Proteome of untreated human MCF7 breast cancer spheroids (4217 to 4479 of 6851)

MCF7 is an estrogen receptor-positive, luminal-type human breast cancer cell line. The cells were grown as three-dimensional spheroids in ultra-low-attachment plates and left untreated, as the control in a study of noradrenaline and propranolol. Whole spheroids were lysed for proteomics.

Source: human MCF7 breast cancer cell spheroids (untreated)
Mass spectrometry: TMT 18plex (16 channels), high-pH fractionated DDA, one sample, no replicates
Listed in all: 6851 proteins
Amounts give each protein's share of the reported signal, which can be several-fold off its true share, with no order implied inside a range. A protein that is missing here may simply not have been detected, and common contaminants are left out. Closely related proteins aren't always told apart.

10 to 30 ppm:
AAK1, AP2-associated protein kinase 1
ADO, 2-aminoethanethiol dioxygenase
AGAP1, Arf-GAP with GTPase, ANK repeat and PH domain-containing protein 1
AGTRAP, Type-1 angiotensin II receptor-associated protein
AIDA, Axin interactor, dorsalization-associated protein
ALG1, Chitobiosyldiphosphodolichol beta-mannosyltransferase
AP3M2, AP-3 complex subunit mu-2
AP4E1, AP-4 complex subunit epsilon-1
APPBP2, Amyloid protein-binding protein 2
APTX, Aprataxin
ARHGEF10L, Rho guanine nucleotide exchange factor 10-like protein
ARHGEF17, Rho guanine nucleotide exchange factor 17
ARL6IP4, ADP-ribosylation factor-like protein 6-interacting protein 4
ARPP19, cAMP-regulated phosphoprotein 19
ARSD, Arylsulfatase D
ASAP1, Arf-GAP with SH3 domain, ANK repeat and PH domain-containing protein 1
ASDURF, ASNSD1 upstream open reading frame protein
ATP6V0A2, V-type proton ATPase 116 kDa subunit a 2
ATR, Serine/threonine-protein kinase ATR
B4GALT4, Beta-1,4-galactosyltransferase 4
BCAS1, Breast carcinoma-amplified sequence 1
BCL2L1, Bcl-2-like protein 1
BRD2, Bromodomain-containing protein 2
C1orf50, Uncharacterized protein C1orf50
CAMK1D, Calcium/calmodulin-dependent protein kinase type 1D
CCDC137, Coiled-coil domain-containing protein 137
CCDC91, Coiled-coil domain-containing protein 91
CCNB1, G2/mitotic-specific cyclin-B1
CD99L2, CD99 antigen-like protein 2
CDC37L1, Hsp90 co-chaperone Cdc37-like 1
CDK13, Cyclin-dependent kinase 13
CEP97, Centrosomal protein of 97 kDa
CEPT1, Choline/ethanolaminephosphotransferase 1
CFL2, Cofilin-2
CHAF1B, Chromatin assembly factor 1 subunit B
CHEK2, Serine/threonine-protein kinase Chk2
CHKB, Choline/ethanolamine kinase
CHMP4C, Charged multivesicular body protein 4c
CHPF2, Chondroitin sulfate glucuronyltransferase
CLCN3, H(+)/Cl(-) exchange transporter 3
COA1, Cytochrome c oxidase assembly factor 1 homolog
COMMD2, COMM domain-containing protein 2
COMMD7, COMM domain-containing protein 7
COPZ1, Coatomer subunit zeta-1
CRADD, Death domain-containing protein CRADD
CSNK1G3, Casein kinase I isoform gamma-3
CSTF2, Cleavage stimulation factor subunit 2
DCTN5, Dynactin subunit 5
DDX59, Probable ATP-dependent RNA helicase DDX59
DHODH, Dihydroorotate dehydrogenase (quinone), mitochondrial
DHRS13, Dehydrogenase/reductase SDR family member 13
DHRS2, Dehydrogenase/reductase SDR family member 2, mitochondrial
DHX32, Putative pre-mRNA-splicing factor ATP-dependent RNA helicase DHX32
DHX33, ATP-dependent RNA helicase DHX33
DHX57, Putative ATP-dependent RNA helicase DHX57
DMXL2, DmX-like protein 2
DNMT3A, DNA (cytosine-5)-methyltransferase 3A
DNTTIP1, Deoxynucleotidyltransferase terminal-interacting protein 1
DPH6, Diphthine--ammonia ligase
DUS2, tRNA-dihydrouridine(20) synthase [NAD(P)+]-like
ECT2, Protein ECT2
EIF1, Eukaryotic translation initiation factor 1
EIF2D, Eukaryotic translation initiation factor 2D
ELP6, Elongator complex protein 6
EP300, Histone acetyltransferase p300
ERCC4, DNA repair endonuclease XPF
EXD2, Exonuclease 3'-5' domain-containing protein 2
EXOC6B, Exocyst complex component 6B
EXOSC6, Exosome complex component MTR3
FBXO21, F-box only protein 21
FBXO38, F-box only protein 38
FMNL2, Formin-like protein 2
GALNT6, Polypeptide N-acetylgalactosaminyltransferase 6
GGA1, ADP-ribosylation factor-binding protein GGA1
GGCX, Vitamin K-dependent gamma-carboxylase
GIGYF1, GRB10-interacting GYF protein 1
GK, Glycerol kinase
GPR107, Protein GPR107
GSTT1, Glutathione S-transferase theta-1
GTPBP6, Putative GTP-binding protein 6
HAUS5, HAUS augmin-like complex subunit 5
HDDC2, 5'-deoxynucleotidase HDDC2
HDHD2, Haloacid dehalogenase-like hydrolase domain-containing protein 2
HGH1, Protein HGH1 homolog
HIRA, Protein HIRA
HIRIP3, HIRA-interacting protein 3
HLA-B, HLA class I histocompatibility antigen, B alpha chain
HOMER1, Homer protein homolog 1
HSP90AB4P, Putative heat shock protein HSP 90-beta 4
HSPB8, Heat shock protein beta-8
IGFBP7, Insulin-like growth factor-binding protein 7
INPP5K, Inositol polyphosphate 5-phosphatase K
INTS12, Integrator complex subunit 12
INTS4, Integrator complex subunit 4
INTS6, Integrator complex subunit 6
INTS7, Integrator complex subunit 7
IRAK1, Interleukin-1 receptor-associated kinase 1
IRF2BP1, Interferon regulatory factor 2-binding protein 1
KATNA1, Katanin p60 ATPase-containing subunit A1
KCNAB2, Voltage-gated potassium channel subunit beta-2
KCTD10, BTB/POZ domain-containing adapter for CUL3-mediated RhoA degradation protein 3
KDELR2, ER lumen protein-retaining receptor 2
KDELR3, ER lumen protein-retaining receptor 3
KIAA1671, Uncharacterized protein KIAA1671
KIF14, Kinesin-like protein KIF14
KIF21A, Kinesin-like protein KIF21A
KMT2D, Histone-lysine N-methyltransferase 2D
LMCD1, LIM and cysteine-rich domains protein 1
LRRC41, Leucine-rich repeat-containing protein 41
MACO1, Macoilin
MAEA, E3 ubiquitin-protein transferase MAEA
MAN2A2, Alpha-mannosidase 2x
MAP2K7, Dual specificity mitogen-activated protein kinase kinase 7
MAPK8, Mitogen-activated protein kinase 8
MAU2, MAU2 chromatid cohesion factor homolog
MB, Myoglobin
MBOAT2, Membrane-bound glycerophospholipid O-acyltransferase 2
MCM3AP, Germinal-center associated nuclear protein
MED16, Mediator of RNA polymerase II transcription subunit 16
MED23, Mediator of RNA polymerase II transcription subunit 23
MED27, Mediator of RNA polymerase II transcription subunit 27
MFN1, Mitofusin-1
MICAL3, [F-actin]-monooxygenase MICAL3
MISP, Mitotic interactor and substrate of PLK1
MNAT1, CDK-activating kinase assembly factor MAT1
MOB2, MOB kinase activator 2
MOB4, MOB-like protein phocein
MOCS3, Adenylyltransferase and sulfurtransferase MOCS3
MPZL1, Myelin protein zero-like protein 1
MRPL11, Large ribosomal subunit protein uL11m
MRPL30, Large ribosomal subunit protein uL30m
MRPL35, Large ribosomal subunit protein bL35m
MRPL40, Large ribosomal subunit protein mL40
MRPL41, Large ribosomal subunit protein mL41
MSRB2, Methionine-R-sulfoxide reductase B2, mitochondrial
MT-ND2, NADH-ubiquinone oxidoreductase chain 2
MTMR12, Myotubularin-related protein 12
MYCBP2, E3 ubiquitin-protein ligase MYCBP2
NADK, NAD kinase
NADSYN1, Glutamine-dependent NAD(+) synthetase
NAGA, Alpha-N-acetylgalactosaminidase
NAT1, Arylamine N-acetyltransferase 1
NCOA3, Nuclear receptor coactivator 3
NCS1, Neuronal calcium sensor 1
NDUFA2, NADH dehydrogenase [ubiquinone] 1 alpha subcomplex subunit 2
NF1, Neurofibromin
NF2, Merlin
NGDN, Neuroguidin
NLE1, Notchless protein homolog 1
NPM3, Nucleoplasmin-3
NTAQ1, Protein N-terminal glutamine amidohydrolase
NUDT19, Acyl-coenzyme A diphosphatase NUDT19
NUP43, Nucleoporin Nup43
OAS1, 2'-5'-oligoadenylate synthase 1
OGFOD2, 2-oxoglutarate and iron-dependent oxygenase domain-containing protein 2
OXSM, 3-oxoacyl-[acyl-carrier-protein] synthase, mitochondrial
P3H4, Endoplasmic reticulum protein SC65
PARL, Presenilin-associated rhomboid-like protein, mitochondrial
PATJ, InaD-like protein
PEX1, Peroxisomal ATPase PEX1
PHKA1, Phosphorylase b kinase regulatory subunit alpha, skeletal muscle isoform
PITHD1, PITH domain-containing protein 1
POF1B, Protein POF1B
POLA1, DNA polymerase alpha catalytic subunit
POLR1C, DNA-directed RNA polymerases I and III subunit RPAC1
POP4, Ribonuclease P protein subunit p29
PPFIA3, Liprin-alpha-3
PPOX, Protoporphyrinogen oxidase
PPP1R12C, Protein phosphatase 1 regulatory subunit 12C
PPP1R21, Protein phosphatase 1 regulatory subunit 21
PRCP, Lysosomal Pro-X carboxypeptidase
PRKACB, cAMP-dependent protein kinase catalytic subunit beta
PROSER2, Proline and serine-rich protein 2
PSMG1, Proteasome assembly chaperone 1
RABGGTB, Geranylgeranyl transferase type-2 subunit beta
RALGAPA2, Ral GTPase-activating protein subunit alpha-2
RANBP6, Ran-binding protein 6
RBM19, Probable RNA-binding protein 19
RBM45, RNA-binding protein 45
RBMXL1, RNA binding motif protein, X-linked-like-1
RHOT2, Mitochondrial Rho GTPase 2
RIPK2, Receptor-interacting serine/threonine-protein kinase 2
RNF123, E3 ubiquitin-protein ligase RNF123
RNGTT, mRNA-capping enzyme
RPP38, Ribonuclease P protein subunit p38
RPS6KA5, Ribosomal protein S6 kinase alpha-5
RUNDC1, RUN domain-containing protein 1
SCAF1, Splicing factor, arginine/serine-rich 19
SCUBE2, Signal peptide, CUB and EGF-like domain-containing protein 2
SDC4, Syndecan-4
SEC14L2, SEC14-like protein 2
SELENOF, Selenoprotein F
SEPHS2, Selenide, water dikinase 2
SFXN3, Sideroflexin-3
SH2D4A, SH2 domain-containing protein 4A
SIAE, Sialate O-acetylesterase
SIL1, Nucleotide exchange factor SIL1
SIRT2, NAD-dependent protein deacetylase sirtuin-2
SLC12A7, Solute carrier family 12 member 7
SLC25A29, Mitochondrial basic amino acids transporter
SLC25A46, Mitochondrial outer membrane protein SLC25A46
SLC27A1, Long-chain fatty acid transport protein 1
SLC33A1, Acetyl-coenzyme A transporter 1
SLC35A4, SLC35A4 upstream open reading frame protein
SLC44A1, Choline transporter-like protein 1
SLC50A1, Sugar transporter SWEET1
SLC7A5, Large neutral amino acids transporter small subunit 1
SLC9A6, Sodium/hydrogen exchanger 6
SMAD3, Mothers against decapentaplegic homolog 3
SMG7, Nonsense-mediated mRNA decay factor SMG7
SMIM12, Small integral membrane protein 12
SMYD3, Histone-lysine N-methyltransferase SMYD3
SNRPE, Small nuclear ribonucleoprotein E
SOAT1, Sterol O-acyltransferase 1
SPTBN4, Spectrin beta chain, non-erythrocytic 4
ST14, Suppressor of tumorigenicity 14 protein
STK39, STE20/SPS1-related proline-alanine-rich protein kinase
STXBP4, Syntaxin-binding protein 4
SUDS3, Sin3 histone deacetylase corepressor complex component SDS3
SYK, Tyrosine-protein kinase SYK
SYNJ1, Synaptojanin-1
TAPBP, Tapasin
TBC1D10A, TBC1 domain family member 10A
TDP1, Tyrosyl-DNA phosphodiesterase 1
TIMELESS, Protein timeless homolog
TIMM10, Mitochondrial import inner membrane translocase subunit Tim10
TMBIM6, Bax inhibitor 1
TMCC3, Transmembrane and coiled-coil domain protein 3
TMEM141, Transmembrane protein 141
TMEM201, Transmembrane protein 201
TOPBP1, DNA topoisomerase 2-binding protein 1
TOR1B, Torsin-1B
TRIM24, Transcription intermediary factor 1-alpha
TRIM4, E3 ubiquitin-protein ligase TRIM4
TSPAN15, Tetraspanin-15
TSR3, 18S rRNA aminocarboxypropyltransferase
TTC39C, Tetratricopeptide repeat protein 39C
TTC9, Tetratricopeptide repeat protein 9A
TUT1, Speckle targeted PIP5K1A-regulated poly(A) polymerase
TXNL4A, Thioredoxin-like protein 4A
TYSND1, Peroxisomal leader peptide-processing protease
UBAC2, Ubiquitin-associated domain-containing protein 2
UBE2A, Ubiquitin-conjugating enzyme E2 A
UBE2D2, Ubiquitin-conjugating enzyme E2 D2
UBE2G1, Ubiquitin-conjugating enzyme E2 G1
UCK2, Uridine-cytidine kinase 2
UCKL1, Uridine-cytidine kinase-like 1
UFSP2, Ufm1-specific protease 2
UIMC1, BRCA1-A complex subunit RAP80
USP28, Ubiquitin carboxyl-terminal hydrolase 28
UTP25, U3 small nucleolar RNA-associated protein 25 homolog
WDR13, WD repeat-containing protein 13
WDR37, WD repeat-containing protein 37
WDR45, WD repeat domain phosphoinositide-interacting protein 4
WDR7, WD repeat-containing protein 7
WIPF2, WAS/WASL-interacting protein family member 2
YIPF4, Protein YIPF4
ZDHHC5, Palmitoyltransferase ZDHHC5
ZFP36L1, mRNA decay activator protein ZFP36L1
ZNF148, Zinc finger protein 148
ZNF281, Zinc finger protein 281
ZNF48, Zinc finger protein 48
ZNF574, Zinc finger protein 574